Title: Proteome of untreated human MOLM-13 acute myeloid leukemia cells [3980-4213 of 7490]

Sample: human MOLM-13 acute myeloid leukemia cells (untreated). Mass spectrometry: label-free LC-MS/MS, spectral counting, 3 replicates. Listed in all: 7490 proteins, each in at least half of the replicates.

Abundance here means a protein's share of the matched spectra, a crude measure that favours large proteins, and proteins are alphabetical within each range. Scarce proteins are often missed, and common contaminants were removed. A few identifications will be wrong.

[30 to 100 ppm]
AACS (Acetoacetyl-CoA synthetase) [Q86V21]
ABL2 (Tyrosine-protein kinase ABL2) [P42684]
AFF3 (AF4/FMR2 family member 3) [P51826]
AFG1L (AFG1-like ATPase) [Q8WV93]
ARL6IP4 (ADP-ribosylation factor-like protein 6-interacting protein 4) [Q66PJ3]
ASXL2 (Putative Polycomb group protein ASXL2) [Q76L83]
BNIP2 (BCL2/adenovirus E1B 19 kDa protein-interacting protein 2) [Q12982]
CCDC93 (Coiled-coil domain-containing protein 93) [Q567U6]
CCZ1 (Vacuolar fusion protein CCZ1 homolog) [P86791]
CD38 (ADP-ribosyl cyclase/cyclic ADP-ribose hydrolase 1) [P28907]
CD70 (CD70 antigen) [P32970]
CEP290 (Centrosomal protein of 290 kDa) [O15078]
CEP72 (Centrosomal protein of 72 kDa) [Q9P209]
CFTR (Cystic fibrosis transmembrane conductance regulator) [P13569]
CHCHD7 (Coiled-coil-helix-coiled-coil-helix domain-containing protein 7) [Q9BUK0]
CHD8 (Chromodomain-helicase-DNA-binding protein 8) [Q9HCK8]
CHRNG (Acetylcholine receptor subunit gamma) [P07510]
CIT (Citron Rho-interacting kinase) [O14578]
COQ7 (NADPH-dependent 3-demethoxyubiquinone 3-hydroxylase, mitochondrial) [Q99807]
CSNK1A1/CSNK1A1L (Casein kinase I isoform alpha) [P48729]
CTH (Cystathionine gamma-lyase) [P32929]
CYP20A1 (Cytochrome P450 20A1) [Q6UW02]
DMD (Dystrophin) [P11532]
DMXL1 (DmX-like protein 1) [Q9Y485]
DPH5 (Diphthine methyl ester synthase) [Q9H2P9]
EMSY (BRCA2-interacting transcriptional repressor EMSY) [Q7Z589]
EPHA2 (Ephrin type-A receptor 2) [P29317]
EPHX3 (Epoxide hydrolase 3) [Q9H6B9]
FAM50A (Protein FAM50A) [Q14320]
FGD6 (FYVE, RhoGEF and PH domain-containing protein 6) [Q6ZV73]
GALNT2 (Polypeptide N-acetylgalactosaminyltransferase 2) [Q10471]
GATB (Glutamyl-tRNA(Gln) amidotransferase subunit B, mitochondrial) [O75879]
GEMIN8 (Gem-associated protein 8) [Q9NWZ8]
GPR179 (Probable G-protein coupled receptor 179) [Q6PRD1]
GTPBP2 (GTP-binding protein 2) [Q9BX10]
GTPBP3 (5-taurinomethyluridine-[tRNA] synthase subunit GTPB3, mitochondrial) [Q969Y2]
HAUS3 (HAUS augmin-like complex subunit 3) [Q68CZ6]
HDAC3 (Histone deacetylase 3) [O15379]
HELB (DNA helicase B) [Q8NG08]
HMCN1 (Hemicentin-1) [Q96RW7]
HMMR (Hyaluronan mediated motility receptor) [O75330]
HPCA (Neuron-specific calcium-binding protein hippocalcin) [P84074]
HSD17B8 ((3R)-3-hydroxyacyl-CoA dehydrogenase) [Q92506]
HSH2D (Hematopoietic SH2 domain-containing protein) [Q96JZ2]
IER3IP1 (Immediate early response 3-interacting protein 1) [Q9Y5U9]
ING5 (Inhibitor of growth protein 5) [Q8WYH8]
INTS12 (Integrator complex subunit 12) [Q96CB8]
ITGA4 (Integrin alpha-4) [P13612]
LENG8 (Leukocyte receptor cluster member 8) [Q96PV6]
LRRC8D (Volume-regulated anion channel subunit LRRC8D) [Q7L1W4]
MADD (MAP kinase-activating death domain protein) [Q8WXG6]
MAP3K15 (Mitogen-activated protein kinase kinase kinase 15) [Q6ZN16]
MENT (Protein MENT) [Q9BUN1]
MGAT2 (Alpha-1,6-mannosyl-glycoprotein 2-beta-N-acetylglucosaminyltransferase) [Q10469]
MICOS10 (MICOS complex subunit MIC10) [Q5TGZ0]
MINK1 (Misshapen-like kinase 1) [Q8N4C8]
MMS22L (Protein MMS22-like) [Q6ZRQ5]
MOB1B (MOB kinase activator 1B) [Q7L9L4]
MRPL35 (Large ribosomal subunit protein bL35m) [Q9NZE8]
MVB12A (Multivesicular body subunit 12A) [Q96EY5]
MYH11 (Myosin-11) [P35749]
NDUFC2 (NADH dehydrogenase [ubiquinone] 1 subunit C2) [O95298]
NEK6 (Serine/threonine-protein kinase Nek6) [Q9HC98]
NEO1 (Neogenin) [Q92859]
NLRX1 (NLR family member X1) [Q86UT6]
NP_079366.3 (ubiquitin carboxyl-terminal hydrolase 36)
NSMCE2 (E3 SUMO-protein ligase NSE2) [Q96MF7]
NUDT1 (Oxidized purine nucleoside triphosphate hydrolase) [P36639]
PAK1IP1 (p21-activated protein kinase-interacting protein 1) [Q9NWT1]
PCBD1 (Pterin-4-alpha-carbinolamine dehydratase) [P61457]
PDIA5 (Protein disulfide-isomerase A5) [Q14554]
PHLDB2 (Pleckstrin homology-like domain family B member 2) [Q86SQ0]
PIAS4 (E3 SUMO-protein ligase PIAS4) [Q8N2W9]
PITHD1 (PITH domain-containing protein 1) [Q9GZP4]
PLCB4 (1-phosphatidylinositol 4,5-bisphosphate phosphodiesterase beta-4) [Q15147]
POGLUT1 (Protein O-glucosyltransferase 1) [Q8NBL1]
POLR3D (DNA-directed RNA polymerase III subunit RPC4) [P05423]
PPCS (Phosphopantothenate--cysteine ligase) [Q9HAB8]
PPFIA1 (Liprin-alpha-1) [Q13136]
PPFIBP1 (Liprin-beta-1) [Q86W92]
PRIM1 (DNA primase small subunit) [P49642]
PRRC2B (Protein PRRC2B) [Q5JSZ5]
PXN (Paxillin) [P49023]
RAB34 (Ras-related protein Rab-34) [Q9BZG1]
RABGEF1 (Rab5 GDP/GTP exchange factor) [Q9UJ41]
RAMAC (RNA guanine-N7 methyltransferase activating subunit) [Q9BTL3]
RANBP6 (Ran-binding protein 6) [O60518]
RBM12B (RNA-binding protein 12B) [Q8IXT5]
RPS19BP1 (Active regulator of SIRT1) [Q86WX3]
RXFP2 (Relaxin receptor 2) [Q8WXD0]
SCAF1 (Splicing factor, arginine/serine-rich 19) [Q9H7N4]
SDK2 (Protein sidekick-2) [Q58EX2]
SEC61B (Protein transport protein Sec61 subunit beta) [P60468]
SEPHS2 (Selenide, water dikinase 2) [Q99611]
SLC44A2 (Choline transporter-like protein 2) [Q8IWA5]
SRP19 (Signal recognition particle 19 kDa protein) [P09132]
SURF6 (Surfeit locus protein 6) [O75683]
SYNRG (Synergin gamma) [Q9UMZ2]
SYTL4 (Synaptotagmin-like protein 4) [Q96C24]
TANC1 (Protein TANC1) [Q9C0D5]
TANGO2 (Transport and Golgi organization protein 2 homolog) [Q6ICL3]
TBC1D10B (TBC1 domain family member 10B) [Q4KMP7]
TMEM50A (Transmembrane protein 50A) [O95807]
TMT1A (Thiol S-methyltransferase TMT1A) [Q9H8H3]
TNFAIP8L2 (Tumor necrosis factor alpha-induced protein 8-like protein 2) [Q6P589]
TNRC6A (Trinucleotide repeat-containing gene 6A protein) [Q8NDV7]
TOX4 (TOX high mobility group box family member 4) [O94842]
TRAPPC6B (Trafficking protein particle complex subunit 6B) [Q86SZ2]
TRIM39 (E3 ubiquitin-protein ligase TRIM39) [Q9HCM9]
TRIM42 (Tripartite motif-containing protein 42) [Q8IWZ5]
TRIP6 (Thyroid receptor-interacting protein 6) [Q15654]
TULP1 (Tubby-related protein 1) [O00294]
TWF1 (Twinfilin-1) [Q12792]
UBR1 (E3 ubiquitin-protein ligase UBR1) [Q8IWV7]
VIPAS39 (Spermatogenesis-defective protein 39 homolog) [Q9H9C1]
VPS37C (Vacuolar protein sorting-associated protein 37C) [A5D8V6]
WWP2 (NEDD4-like E3 ubiquitin-protein ligase WWP2) [O00308]
XRCC4 (DNA repair protein XRCC4) [Q13426]
ZBTB7A (Zinc finger and BTB domain-containing protein 7A) [O95365]
ZNF106 (Zinc finger protein 106) [Q9H2Y7]
ZNF609 (Zinc finger protein 609) [O15014]
ZNHIT2 (Zinc finger HIT domain-containing protein 2) [Q9UHR6]

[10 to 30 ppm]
ABT1 (Activator of basal transcription 1) [Q9ULW3]
ALAD (Delta-aminolevulinic acid dehydratase) [P13716]
ANK3 (Ankyrin-3) [Q12955]
ANKAR (Ankyrin and armadillo repeat-containing protein) [Q7Z5J8]
ARMCX4 (Armadillo repeat-containing X-linked protein 4) [Q5H9R4]
ARSH (Arylsulfatase H) [Q5FYA8]
ATP6V1D (V-type proton ATPase subunit D) [Q9Y5K8]
BLOC1S1 (Biogenesis of lysosome-related organelles complex 1 subunit 1) [P78537]
BRD8 (Bromodomain-containing protein 8) [Q9H0E9]
CDC42BPG (Serine/threonine-protein kinase MRCK gamma) [Q6DT37]
CHMP6 (Charged multivesicular body protein 6) [Q96FZ7]
CNGB3 (Cyclic nucleotide-gated channel beta-3) [Q9NQW8]
CNTNAP3 (Contactin-associated protein-like 3) [Q9BZ76]
COG7 (Conserved oligomeric Golgi complex subunit 7) [P83436]
COL7A1 (Collagen alpha-1(VII) chain) [Q02388]
COQ3 (Ubiquinone biosynthesis O-methyltransferase, mitochondrial) [Q9NZJ6]
CST3 (Cystatin-C) [P01034]
DAXX (Death domain-associated protein 6) [Q9UER7]
DCAF6 (DDB1- and CUL4-associated factor 6) [Q58WW2]
DEGS1 (Sphingolipid delta(4)-desaturase DES1) [O15121]
DMAP1 (DNA methyltransferase 1-associated protein 1) [Q9NPF5]
DOCK7 (Dedicator of cytokinesis protein 7) [Q96N67]
DOK1 (Docking protein 1) [Q99704]
DOP1B (Protein DOP1B) [Q9Y3R5]
EFNB3 (Ephrin-B3) [Q15768]
ENDOG (Endonuclease G, mitochondrial) [Q14249]
EPHA5 (Ephrin type-A receptor 5) [P54756]
EPHX2 (Bifunctional epoxide hydrolase 2) [P34913]
ESCO2 (N-acetyltransferase ESCO2) [Q56NI9]
F8 (Coagulation factor VIII) [P00451]
FBP1 (Fructose-1,6-bisphosphatase 1) [P09467]
FLYWCH2/FLYWCH1 (FLYWCH family member 2) [Q96CP2]
GALK2 (N-acetylgalactosamine kinase) [Q01415]
GBP3 (Guanylate-binding protein 3) [Q9H0R5]
GJA10 (Gap junction alpha-10 protein) [Q969M2]
GRK6 (G protein-coupled receptor kinase 6) [P43250]
HTT (Huntingtin) [P42858]
ITGAE (Integrin alpha-E) [P38570]
ITGAV (Integrin alpha-V) [P06756]
KIF23 (Kinesin-like protein KIF23) [Q02241]
KLC2 (Kinesin light chain 2) [Q9H0B6]
LAMB4 (Laminin subunit beta-4) [A4D0S4]
LRP2 (Low-density lipoprotein receptor-related protein 2) [P98164]
MAN2C1 (Alpha-mannosidase 2C1) [Q9NTJ4]
MAST4 (Microtubule-associated serine/threonine-protein kinase 4) [O15021]
MBD5 (Methyl-CpG-binding domain protein 5) [Q9P267]
MEFV (Pyrin) [O15553]
MICAL3 ([F-actin]-monooxygenase MICAL3) [Q7RTP6]
MIOS (GATOR2 complex protein MIOS) [Q9NXC5]
MKRN2 (E3 ubiquitin-protein ligase makorin-2) [Q9H000]
MPC1 (Mitochondrial pyruvate carrier 1) [Q9Y5U8]
MYBPC1 (Myosin-binding protein C, slow-type) [Q00872]
MYO7B (Unconventional myosin-VIIb) [Q6PIF6]
NCAPG2 (Condensin-2 complex subunit G2) [Q86XI2]
NDUFAF3 (NADH dehydrogenase [ubiquinone] 1 alpha subcomplex assembly factor 3) [Q9BU61]
NECAP2 (Adaptin ear-binding coat-associated protein 2) [Q9NVZ3]
NEK7 (Serine/threonine-protein kinase Nek7) [Q8TDX7]
NFATC2IP (NFATC2-interacting protein) [Q8NCF5]
NFXL1 (NF-X1-type zinc finger protein NFXL1) [Q6ZNB6]
NLRP11 (NACHT, LRR and PYD domains-containing protein 11) [P59045]
NMNAT1 (Nicotinamide/nicotinic acid mononucleotide adenylyltransferase 1) [Q9HAN9]
NPRL3 (GATOR1 complex protein NPRL3) [Q12980]
NP_006639.3 (serine\threonine-protein kinase WNK2)
NP_055508.3 (endothelin-converting enzyme 2 isoform A)
NR3C1 (Glucocorticoid receptor) [P04150]
NUF2 (Kinetochore protein Nuf2) [Q9BZD4]
ORC5 (Origin recognition complex subunit 5) [O43913]
PCDH19 (Protocadherin-19) [Q8TAB3]
PHF14 (PHD finger protein 14) [O94880]
PIGK (GPI-anchor transamidase) [Q92643]
POLR2J3/POLR2J/POLR2J2 (DNA-directed RNA polymerase II subunit RPB11-b2) [Q9H1A7]
PTGR1 (Prostaglandin reductase 1) [Q14914]
PTPRF (Receptor-type tyrosine-protein phosphatase F) [P10586]
PTRH2 (Peptidyl-tRNA hydrolase 2, mitochondrial) [Q9Y3E5]
QSER1 (Glutamine and serine-rich protein 1) [Q2KHR3]
QSOX2 (Sulfhydryl oxidase 2) [Q6ZRP7]
RAB8B (Ras-related protein Rab-8B) [Q92930]
RAP2B (Ras-related protein Rap-2b) [P61225]
RBBP9 (Serine hydrolase RBBP9) [O75884]
RBL1 (Retinoblastoma-like protein 1) [P28749]
RFX1 (MHC class II regulatory factor RFX1) [P22670]
RP1 (Oxygen-regulated protein 1) [P56715]
SAMD1 (Sterile alpha motif domain-containing protein 1) [Q6SPF0]
SELENOO (Protein adenylyltransferase SelO, mitochondrial) [Q9BVL4]
SERPINB10 (Serpin B10) [P48595]
SLAIN2 (SLAIN motif-containing protein 2) [Q9P270]
SMAD4 (Mothers against decapentaplegic homolog 4) [Q13485]
SNED1 (Sushi, nidogen and EGF-like domain-containing protein 1) [Q8TER0]
SNX12 (Sorting nexin-12) [Q9UMY4]
SPOUT1 (28S rRNA (uridine-N(3))-methyltransferase) [Q5T280]
SRFBP1 (Serum response factor-binding protein 1) [Q8NEF9]
TAF1L (Transcription initiation factor TFIID subunit 1-like) [Q8IZX4]
TBC1D9 (TBC1 domain family member 9) [Q6ZT07]
TICAM2 (TIR domain-containing adapter molecule 2) [Q86XR7]
TIMM10 (Mitochondrial import inner membrane translocase subunit Tim10) [P62072]
TMEM201 (Transmembrane protein 201) [Q5SNT2]
TRANK1 (TPR and ankyrin repeat-containing protein 1) [O15050]
TRAPPC12 (Trafficking protein particle complex subunit 12) [Q8WVT3]
TRIOBP (TRIO and F-actin-binding protein) [Q9H2D6]
TSC22D4 (TSC22 domain family protein 4) [Q9Y3Q8]
TTC9C (Tetratricopeptide repeat protein 9C) [Q8N5M4]
TXNIP (Thioredoxin-interacting protein) [Q9H3M7]
USP35 (Ubiquitin carboxyl-terminal hydrolase 35) [Q9P2H5]
VTI1A (Vesicle transport through interaction with t-SNAREs homolog 1A) [Q96AJ9]
WDR24 (GATOR2 complex protein WDR24) [Q96S15]
ZBTB16 (Zinc finger and BTB domain-containing protein 16) [Q05516]
ZC3H7B (Zinc finger CCCH domain-containing protein 7B) [Q9UGR2]
ZMYM4 (Zinc finger MYM-type protein 4) [Q5VZL5]
ZMYM6 (Zinc finger MYM-type protein 6) [O95789]
ZNF516 (Zinc finger protein 516) [Q92618]
ZNF608 (Zinc finger protein 608) [Q9ULD9]
ZNF787 (Zinc finger protein 787) [Q6DD87]